Procollagen C-endopeptidase enhancer 2 (PCOLCE2), Macaca mulatta

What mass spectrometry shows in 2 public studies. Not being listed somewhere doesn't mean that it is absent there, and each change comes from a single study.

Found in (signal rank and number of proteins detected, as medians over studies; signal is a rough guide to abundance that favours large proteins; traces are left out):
- pituitary gland; #2200 of 7200 (1 study)
- femoral artery; #1600 of 3500 (1 study)
- aortic arch; #3000 of 4800 (1 study)
- carotid artery; #3000 of 4500 (1 study)

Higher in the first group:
- gestation day 135 vs day 85 [albumin-depleted amniotic fluid from pregnant rhesus macaques]: 1.5× (n=7)
- elderly (23-27 years) vs juvenile (3 years) [aortic arch of female rhesus macaques]: 5.4× (n=4)
- elderly (23-27 years) vs young adult (7-8 years) [aortic arch of female rhesus macaques]: 3.5× (n=4)